# Rabbit seminal plasma proteins after 36 versus 18 generations of selection for growth

A rabbit paternal line used as terminal sires in meat production has been selected for daily weight gain between 28 and 63 days of age. Males were re-derived from embryos vitrified at generations 18 and 36, so the two groups differ by 18 generations of selection. Their seminal plasma was compared by label-free SWATH proteomics. For each group, ejaculates from ten males were pooled.

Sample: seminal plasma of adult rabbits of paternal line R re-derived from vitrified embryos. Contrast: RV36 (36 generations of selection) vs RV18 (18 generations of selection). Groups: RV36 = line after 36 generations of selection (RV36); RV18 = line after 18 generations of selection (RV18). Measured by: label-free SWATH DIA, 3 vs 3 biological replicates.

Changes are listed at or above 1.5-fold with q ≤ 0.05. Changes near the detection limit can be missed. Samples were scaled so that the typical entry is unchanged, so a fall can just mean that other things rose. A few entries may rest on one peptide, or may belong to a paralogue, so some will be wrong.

Of 392 proteins compared, none was higher and 1 lower in “RV36” than in “RV18”.

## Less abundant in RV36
- Jacalin-type lectin domain-containing protein (LOC100350057)  7.5×, 3/3 agree

One of 392 proteins passed the test for a difference: a jacalin-type lectin domain protein, which is lower after 36 generations. Each group's three samples are pools collected in different weeks from the same ten males, so they are repeats of one set of animals rather than independent biological replicates.